== Nuclear transcription factor Y subunit beta (Nfyb), Rattus norvegicus ==

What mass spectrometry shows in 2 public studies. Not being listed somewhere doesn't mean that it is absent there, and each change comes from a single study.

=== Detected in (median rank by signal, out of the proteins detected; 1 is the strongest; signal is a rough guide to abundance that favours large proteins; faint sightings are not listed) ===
PC12 cells	rank 2700 of 3900 (1 study)
INS-1E cells	rank 6700 of 10000 (1 study)

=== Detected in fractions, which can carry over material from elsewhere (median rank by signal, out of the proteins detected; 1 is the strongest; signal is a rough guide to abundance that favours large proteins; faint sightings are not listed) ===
INS-1E cells, nucleus	rank 2800 of 9300 (1 study)

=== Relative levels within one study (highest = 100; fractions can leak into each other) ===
fractions of INS-1E cells: nucleus 100, cytoplasm 20, whole 14, membranes 8

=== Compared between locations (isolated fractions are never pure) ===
nucleus vs total lysate [Rattus norvegicus INS-1E cells]: 6.5-fold higher (n=3)